== Bos taurus ZNF259 Zinc finger protein ZPR1 ==

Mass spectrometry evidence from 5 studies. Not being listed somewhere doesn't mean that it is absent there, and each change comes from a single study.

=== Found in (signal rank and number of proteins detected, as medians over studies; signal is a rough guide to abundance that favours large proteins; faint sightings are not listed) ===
- testis | #930 of 4400 (1 study)
- corpus luteum | #760 of 1700 (1 study)
- MDBK cells (Bos taurus with Caprine alphaherpesvirus 1) | #1500 of 3100 (1 study)
- MDBK cells | #1600 of 3100 (1 study)
- arcuate nucleus | #2700 of 4300 (1 study)
- kidney | #3100 of 5200 (1 study)

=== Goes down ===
- corpus luteum of German Fleckvieh dairy cows | pregnancy month 1-2 vs estrous cycle day 8-12 | 2.5x (n=8)